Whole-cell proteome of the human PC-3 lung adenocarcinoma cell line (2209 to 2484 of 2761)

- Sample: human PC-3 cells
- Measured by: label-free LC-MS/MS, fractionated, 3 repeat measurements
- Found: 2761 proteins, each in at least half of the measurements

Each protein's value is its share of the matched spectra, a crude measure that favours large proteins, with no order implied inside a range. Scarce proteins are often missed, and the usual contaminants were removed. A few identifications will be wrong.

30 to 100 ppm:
AAGAB (Alpha- and gamma-adaptin-binding protein p34) [Q6PD74]; AAK1 (AP2-associated protein kinase 1) [Q2M2I8]; ABCF2 (ATP-binding cassette sub-family F member 2) [Q9UG63]; ABHD14B (Putative protein-lysine deacylase ABHD14B) [Q96IU4]; ACAA1 (3-ketoacyl-CoA thiolase, peroxisomal) [P09110]; ACBD5 (Acyl-CoA-binding domain-containing protein 5) [Q5T8D3]; ACSF2 (Medium-chain acyl-CoA ligase ACSF2, mitochondrial) [Q96CM8]; ACY1 (Aminoacylase-1) [Q03154]; AIDA (Axin interactor, dorsalization-associated protein) [Q96BJ3]; APPL1 (DCC-interacting protein 13-alpha) [Q9UKG1]; AQR (RNA helicase aquarius) [O60306]; ARHGEF12 (Rho guanine nucleotide exchange factor 12) [Q9NZN5]; ARHGEF18 (Rho guanine nucleotide exchange factor 18) [Q6ZSZ5]; ARK2N (Protein ARK2N) [Q96B23].
ARL2 (ADP-ribosylation factor-like protein 2) [P36404]; ARMT1 (Damage-control phosphatase ARMT1) [Q9H993]; ARPC5L (Actin-related protein 2/3 complex subunit 5-like protein) [Q9BPX5]; ASCC3 (Activating signal cointegrator 1 complex subunit 3) [Q8N3C0]; ATF7IP (Activating transcription factor 7-interacting protein 1) [Q6VMQ6]; ATG7 (Ubiquitin-like modifier-activating enzyme ATG7) [O95352]; BAK1 (Bcl-2 homologous antagonist/killer) [Q16611]; BPHL (Serine hydrolase BPHL) [Q86WA6]; BRD2 (Bromodomain-containing protein 2) [P25440]; BYSL (Bystin) [Q13895]; C1orf198 (Uncharacterized protein C1orf198) [Q9H425]; CACUL1 (CDK2-associated and cullin domain-containing protein 1) [Q86Y37]; CAP2 (Adenylyl cyclase-associated protein 2) [P40123]; CARHSP1 (Calcium-regulated heat-stable protein 1) [Q9Y2V2].
CASK (Peripheral plasma membrane protein CASK) [O14936]; CBR3 (Carbonyl reductase [NADPH] 3) [O75828]; CCDC86 (Coiled-coil domain-containing protein 86) [Q9H6F5]; CD276 (CD276 antigen) [Q5ZPR3]; CD99 (CD99 antigen) [P14209]; CDC42EP3 (Cdc42 effector protein 3) [Q9UKI2]; CDCA5 (Sororin) [Q96FF9]; CDK13 (Cyclin-dependent kinase 13) [Q14004]; CHLSN (Protein cholesin) [Q9BRJ6]; CIAO1 (Probable cytosolic iron-sulfur protein assembly protein CIAO1) [O76071]; COG1 (Conserved oligomeric Golgi complex subunit 1) [Q8WTW3]; COG4 (Conserved oligomeric Golgi complex subunit 4) [Q9H9E3]; COG8 (Conserved oligomeric Golgi complex subunit 8) [Q96MW5]; COLGALT2 (Procollagen galactosyltransferase 2) [Q8IYK4].
COMMD8 (COMM domain-containing protein 8) [Q9NX08]; COPS7B (COP9 signalosome complex subunit 7b) [Q9H9Q2]; COQ9 (Ubiquinone biosynthesis protein COQ9, mitochondrial) [O75208]; CPSF3 (Cleavage and polyadenylation specificity factor subunit 3) [Q9UKF6]; DDX18 (ATP-dependent RNA helicase DDX18) [Q9NVP1]; DDX41 (Probable ATP-dependent RNA helicase DDX41) [Q9UJV9]; DDX50 (ATP-dependent RNA helicase DDX50) [Q9BQ39]; DHRS11 (Dehydrogenase/reductase SDR family member 11) [Q6UWP2]; DHRS7B (Dehydrogenase/reductase SDR family member 7B) [Q6IAN0]; DIP2B (Disco-interacting protein 2 homolog B) [Q9P265]; DNAJB4 (DnaJ homolog subfamily B member 4) [Q9UDY4]; DNAJC10 (DnaJ homolog subfamily C member 10) [Q8IXB1]; DNAJC17 (DnaJ homolog subfamily C member 17) [Q9NVM6]; DPP7 (Dipeptidyl peptidase 2) [Q9UHL4].
DPP9 (Dipeptidyl peptidase 9) [Q86TI2]; DPY30 (Protein dpy-30 homolog) [Q9C005]; DPYSL5 (Dihydropyrimidinase-related protein 5) [Q9BPU6]; ECD (Protein ecdysoneless homolog) [O95905]; EDEM3 (ER degradation-enhancing alpha-mannosidase-like protein 3) [Q9BZQ6]; EPG5 (Ectopic P granules protein 5 homolog) [Q9HCE0]; EXOC2 (Exocyst complex component 2) [Q96KP1]; EXOC8 (Exocyst complex component 8) [Q8IYI6]; EXOSC7 (Exosome complex component RRP42) [Q15024]; F8A1 (40-kDa huntingtin-associated protein) [P23610]; FAF2 (FAS-associated factor 2) [Q96CS3]; FAHD1 (Oxaloacetate tautomerase FAHD1, mitochondrial) [Q6P587]; FBXO4 (F-box only protein 4) [Q9UKT5]; FTO (Alpha-ketoglutarate-dependent dioxygenase FTO) [Q9C0B1].
GAB1 (GRB2-associated-binding protein 1) [Q13480]; GADD45GIP1 (Large ribosomal subunit protein mL64) [Q8TAE8]; GATAD2B (Transcriptional repressor p66-beta) [Q8WXI9]; GCC2 (GRIP and coiled-coil domain-containing protein 2) [Q8IWJ2]; GCLM (Glutamate--cysteine ligase regulatory subunit) [P48507]; GHITM (Growth hormone-inducible transmembrane protein) [Q9H3K2]; GINS2 (DNA replication complex GINS protein PSF2) [Q9Y248]; GLMN (Glomulin) [Q92990]; GNAO1 (Guanine nucleotide-binding protein G(o) subunit alpha) [P09471]; GPC4 (Glypican-4) [O75487]; GRB2 (Growth factor receptor-bound protein 2) [P62993]; GTF2F2 (General transcription factor IIF subunit 2) [P13984]; GTF3C2 (General transcription factor 3C polypeptide 2) [Q8WUA4]; GTPBP1 (GTP-binding protein 1) [O00178].
GULP1 (PTB domain-containing engulfment adapter protein 1) [Q9UBP9]; GUSB (Beta-glucuronidase) [P08236]; H2AC21 (Histone H2A type 2-B) [Q8IUE6]; HDDC2 (5'-deoxynucleotidase HDDC2) [Q7Z4H3]; HLTF (Helicase-like transcription factor) [Q14527]; HSDL2 (Hydroxysteroid dehydrogenase-like protein 2) [Q6YN16]; IFIT5 (Interferon-induced protein with tetratricopeptide repeats 5) [Q13325]; IRF3 (Interferon regulatory factor 3) [Q14653]; ITGA6 (Integrin alpha-6) [P23229]; ITPK1 (Inositol-tetrakisphosphate 1-kinase) [Q13572]; JAGN1 (Protein jagunal homolog 1) [Q8N5M9]; JPT1 (Jupiter microtubule associated homolog 1) [Q9UK76]; KIF23 (Kinesin-like protein KIF23) [Q02241]; KIFBP (KIF-binding protein) [Q96EK5].
KPNA5 (Importin subunit alpha-6) [O15131]; LCMT1 (Leucine carboxyl methyltransferase 1) [Q9UIC8]; LRRC1 (Leucine-rich repeat-containing protein 1) [Q9BTT6]; LRRC40 (Leucine-rich repeat-containing protein 40) [Q9H9A6]; LRRC57 (Leucine-rich repeat-containing protein 57) [Q8N9N7]; LSM12 (Protein LSM12) [Q3MHD2]; MAGED1 (Melanoma-associated antigen D1) [Q9Y5V3]; MAN2B1 (Lysosomal alpha-mannosidase) [O00754]; MAPKAP1 (Target of rapamycin complex 2 subunit MAPKAP1) [Q9BPZ7]; MAPRE2 (Microtubule-associated protein RP/EB family member 2) [Q15555]; MARCKSL1 (MARCKS-related protein) [P49006]; MBD3 (Methyl-CpG-binding domain protein 3) [O95983]; MCM3AP (Germinal-center associated nuclear protein) [O60318]; MED15 (Mediator of RNA polymerase II transcription subunit 15) [Q96RN5].
MET (Hepatocyte growth factor receptor) [P08581]; METAP1 (Methionine aminopeptidase 1) [P53582]; METTL15 (12S rRNA N(4)-cytidine methyltransferase METTL15) [A6NJ78]; METTL3 (N(6)-adenosine-methyltransferase catalytic subunit METTL3) [Q86U44]; MFAP1 (Microfibrillar-associated protein 1) [P55081]; MFN1 (Mitofusin-1) [Q8IWA4]; MGMT (Methylated-DNA--protein-cysteine methyltransferase) [P16455]; MIDEAS (Mitotic deacetylase-associated SANT domain protein) [Q6PJG2]; MIPEP (Mitochondrial intermediate peptidase) [Q99797]; MISP (Mitotic interactor and substrate of PLK1) [Q8IVT2]; MLH1 (DNA mismatch repair protein Mlh1) [P40692]; MOB4 (MOB-like protein phocein) [Q9Y3A3]; MPHOSPH10 (U3 small nucleolar ribonucleoprotein protein MPP10) [O00566]; MROH1 (Maestro heat-like repeat-containing protein family member 1) [Q8NDA8].
MRPL40 (Large ribosomal subunit protein mL40) [Q9NQ50]; MRPL58 (Large ribosomal subunit protein mL62) [Q14197]; MRPS15 (Small ribosomal subunit protein uS15m) [P82914]; MRPS25 (Small ribosomal subunit protein mS25) [P82663]; MRPS26 (Small ribosomal subunit protein mS26) [Q9BYN8]; MRPS34 (Small ribosomal subunit protein mS34) [P82930]; MRPS5 (Small ribosomal subunit protein uS5m) [P82675]; MTX1 (Metaxin-1) [Q13505]; MVD (Diphosphomevalonate decarboxylase) [P53602]; NBEAL2 (Neurobeachin-like protein 2) [Q6ZNJ1]; NCAPH (Condensin complex subunit 2) [Q15003]; NDUFA8 (NADH dehydrogenase [ubiquinone] 1 alpha subcomplex subunit 8) [P51970]; NDUFAF4 (NADH dehydrogenase [ubiquinone] 1 alpha subcomplex assembly factor 4) [Q9P032]; NDUFB11 (NADH dehydrogenase [ubiquinone] 1 beta subcomplex subunit 11, mitochondrial) [Q9NX14].
NDUFS4 (NADH dehydrogenase [ubiquinone] iron-sulfur protein 4, mitochondrial) [O43181]; NEDD1 (Protein NEDD1) [Q8NHV4]; NEDD4L (E3 ubiquitin-protein ligase NEDD4-like) [Q96PU5]; NEDD8 (Ubiquitin-like protein NEDD8) [Q15843]; NFKB2 (Nuclear factor NF-kappa-B p100 subunit) [Q00653]; NOL11 (Nucleolar protein 11) [Q9H8H0]; NPM3 (Nucleoplasmin-3) [O75607]; NUFIP2 (FMR1-interacting protein NUFIP2) [Q7Z417]; NUP188 (Nucleoporin NUP188) [Q5SRE5]; NUP42 (Nucleoporin NUP42) [O15504]; OGFOD1 (Prolyl 3-hydroxylase OGFOD1) [Q8N543]; OSBPL3 (Oxysterol-binding protein-related protein 3) [Q9H4L5]; OSBPL9 (Oxysterol-binding protein-related protein 9) [Q96SU4]; OTUD7B (OTU domain-containing protein 7B) [Q6GQQ9].
OXR1 (Oxidation resistance protein 1) [Q8N573]; P3H2 (Prolyl 3-hydroxylase 2) [Q8IVL5]; PALM2AKAP2 (PALM2-AKAP2 fusion protein) [Q9Y2D5]; PARD6B (Partitioning defective 6 homolog beta) [Q9BYG5]; PARG (Poly(ADP-ribose) glycohydrolase) [Q86W56]; PBK (Lymphokine-activated killer T-cell-originated protein kinase) [Q96KB5]; PCMTD1 (Protein-L-isoaspartate O-methyltransferase domain-containing protein 1) [Q96MG8]; PCNP (PEST proteolytic signal-containing nuclear protein) [Q8WW12]; PFKFB2 (6-phosphofructo-2-kinase/fructose-2,6-bisphosphatase 2) [O60825]; PIGT (GPI-anchor transamidase component PIGT) [Q969N2]; PIK3R1 (Phosphatidylinositol 3-kinase regulatory subunit alpha) [P27986]; PIP4K2C (Phosphatidylinositol 5-phosphate 4-kinase type-2 gamma) [Q8TBX8]; PITHD1 (PITH domain-containing protein 1) [Q9GZP4]; PLAA (Phospholipase A-2-activating protein) [Q9Y263].
PLBD2 (Putative phospholipase B-like 2) [Q8NHP8]; PLPBP (Pyridoxal phosphate homeostasis protein) [O94903]; PNO1 (RNA-binding protein PNO1) [Q9NRX1]; POLR2H (DNA-directed RNA polymerases I, II, and III subunit RPABC3) [P52434]; PPIC (Peptidyl-prolyl cis-trans isomerase C) [P45877]; PPP1R21 (Protein phosphatase 1 regulatory subunit 21) [Q6ZMI0]; PPP2R5A (Serine/threonine-protein phosphatase 2A 56 kDa regulatory subunit alpha isoform) [Q15172]; PRKAB1 (5'-AMP-activated protein kinase subunit beta-1) [Q9Y478]; PRMT3 (Protein arginine N-methyltransferase 3) [O60678]; PRODH (Proline dehydrogenase 1, mitochondrial) [O43272]; PRUNE1 (Exopolyphosphatase PRUNE1) [Q86TP1]; PSME3IP1 (PSME3-interacting protein) [Q9GZU8]; PTBP3 (Polypyrimidine tract-binding protein 3) [O95758]; PYCR3 (Pyrroline-5-carboxylate reductase 3) [Q53H96].
QRICH1 (Transcriptional regulator QRICH1) [Q2TAL8]; QSOX2 (Sulfhydryl oxidase 2) [Q6ZRP7]; RAB11A (Ras-related protein Rab-11A) [P62491]; RAB23 (Ras-related protein Rab-23) [Q9ULC3]; RANBP6 (Ran-binding protein 6) [O60518]; RBBP7 (Histone-binding protein RBBP7) [Q16576]; RBM17 (Splicing factor 45) [Q96I25]; RBM19 (Probable RNA-binding protein 19) [Q9Y4C8]; RBM5 (RNA-binding protein 5) [P52756]; RBMS2 (RNA-binding motif, single-stranded-interacting protein 2) [Q15434]; RCL1 (RNA 3'-terminal phosphate cyclase-like protein) [Q9Y2P8]; RCOR1 (REST corepressor 1) [Q9UKL0]; RDH10 (Retinol dehydrogenase 10) [Q8IZV5]; RELCH (RAB11-binding protein RELCH) [Q9P260].
RFC1 (Replication factor C subunit 1) [P35251]; RHPN2 (Rhophilin-2) [Q8IUC4]; RICTOR (Rapamycin-insensitive companion of mTOR) [Q6R327]; RNASEH2B (Ribonuclease H2 subunit B) [Q5TBB1]; RNASET2 (Ribonuclease T2) [O00584]; RNF181 (E3 ubiquitin-protein ligase RNF181) [Q9P0P0]; RNF213 (E3 ubiquitin-protein ligase RNF213) [Q63HN8]; RNF40 (E3 ubiquitin-protein ligase BRE1B) [O75150]; RPL17 (Large ribosomal subunit protein uL22) [P18621]; RPS13 (Small ribosomal subunit protein uS15) [P62277]; RRP8 (Ribosomal RNA-processing protein 8) [O43159]; RTF2 (Replication termination factor 2) [Q9BY42]; SCAMP2 (Secretory carrier-associated membrane protein 2) [O15127]; SCYL3 (Protein-associating with the carboxyl-terminal domain of ezrin) [Q8IZE3].
SEC24B (Protein transport protein Sec24B) [O95487]; SEPTIN10 (Septin-10) [Q9P0V9]; SERPING1 (Plasma protease C1 inhibitor) [P05155]; SH3GLB1 (Endophilin-B1) [Q9Y371]; SHOC2 (Leucine-rich repeat protein SHOC-2) [Q9UQ13]; SLC5A6 (Sodium-dependent multivitamin transporter) [Q9Y289]; SMU1 (WD40 repeat-containing protein SMU1) [Q2TAY7]; SNRPE (Small nuclear ribonucleoprotein E) [P62304]; SNX8 (Sorting nexin-8) [Q9Y5X2]; SORL1 (Sortilin-related receptor) [Q92673]; SOX2 (Transcription factor SOX-2) [P48431]; SPCS3 (Signal peptidase complex subunit 3) [P61009]; SRCAP (Helicase SRCAP) [Q6ZRS2]; SSH3 (Protein phosphatase Slingshot homolog 3) [Q8TE77].
STRN4 (Striatin-4) [Q9NRL3]; SUGP1 (SURP and G-patch domain-containing protein 1) [Q8IWZ8]; SULT1E1 (Sulfotransferase 1E1) [P49888]; SUPT16H (FACT complex subunit SPT16) [Q9Y5B9]; SYAP1 (Synapse-associated protein 1) [Q96A49]; SYNE1 (Nesprin-1) [Q8NF91]; TACC3 (Transforming acidic coiled-coil-containing protein 3) [Q9Y6A5]; TBC1D10A (TBC1 domain family member 10A) [Q9BXI6]; TBC1D2 (TBC1 domain family member 2A) [Q9BYX2]; TBCC (Tubulin-specific chaperone C) [Q15814]; TBL2 (Transducin beta-like protein 2) [Q9Y4P3]; TBP (TATA-box-binding protein) [P20226]; TGM2 (Protein-glutamine gamma-glutamyltransferase 2) [P21980]; TMLHE (Trimethyllysine dioxygenase, mitochondrial) [Q9NVH6].
TMX1 (Thioredoxin-related transmembrane protein 1) [Q9H3N1]; TMX2 (Thioredoxin-related transmembrane protein 2) [Q9Y320]; TMX4 (Thioredoxin-related transmembrane protein 4) [Q9H1E5]; TPRN (Taperin) [Q4KMQ1]; TRAPPC12 (Trafficking protein particle complex subunit 12) [Q8WVT3]; TRAPPC3 (Trafficking protein particle complex subunit 3) [O43617]; TRAPPC5 (Trafficking protein particle complex subunit 5) [Q8IUR0]; TRIM24 (Transcription intermediary factor 1-alpha) [O15164]; TRMT1 (tRNA (guanine(26)-N(2))-dimethyltransferase) [Q9NXH9]; TRMT1L (tRNA (guanine(27)-N(2))-dimethyltransferase) [Q7Z2T5]; TRMT2A (tRNA (uracil-5-)-methyltransferase homolog A) [Q8IZ69]; TSC22D1 (TSC22 domain family protein 1) [Q15714]; TTI1 (TELO2-interacting protein 1 homolog) [O43156]; TXNDC15 (Thioredoxin domain-containing protein 15) [Q96J42].
TXNRD2 (Thioredoxin reductase 2, mitochondrial) [Q9NNW7]; UBE3A (Ubiquitin-protein ligase E3A) [Q05086]; UBE3C (Ubiquitin-protein ligase E3C) [Q15386]; UBTF (Nucleolar transcription factor 1) [P17480]; UCK2 (Uridine-cytidine kinase 2) [Q9BZX2]; USP28 (Ubiquitin carboxyl-terminal hydrolase 28) [Q96RU2]; UTP4 (U3 small nucleolar RNA-associated protein 4 homolog) [Q969X6]; VAC14 (Protein VAC14 homolog) [Q08AM6]; VAMP2 (Vesicle-associated membrane protein 2) [P63027]; VGLL1 (Transcription cofactor vestigial-like protein 1) [Q99990]; VKORC1L1 (Vitamin K epoxide reductase complex subunit 1-like protein 1) [Q8N0U8]; VTI1B (Vesicle transport through interaction with t-SNAREs homolog 1B) [Q9UEU0]; WAC (WW domain-containing adapter protein with coiled-coil) [Q9BTA9]; WDR5 (WD repeat-containing protein 5) [P61964].
WIZ (Protein Wiz) [O95785]; XPO6 (Exportin-6) [Q96QU8]; XRN1 (5'-3' exoribonuclease 1) [Q8IZH2]; ZC3H13 (Zinc finger CCCH domain-containing protein 13) [Q5T200]; ZC3HAV1L (Zinc finger CCCH-type antiviral protein 1-like) [Q96H79]; ZCCHC8 (Zinc finger CCHC domain-containing protein 8) [Q6NZY4]; ZFPL1 (Zinc finger protein-like 1) [O95159]; ZFYVE16 (Zinc finger FYVE domain-containing protein 16) [Q7Z3T8]; ZNFX1 (NFX1-type zinc finger-containing protein 1) [Q9P2E3]; ZWILCH (Protein zwilch homolog) [Q9H900].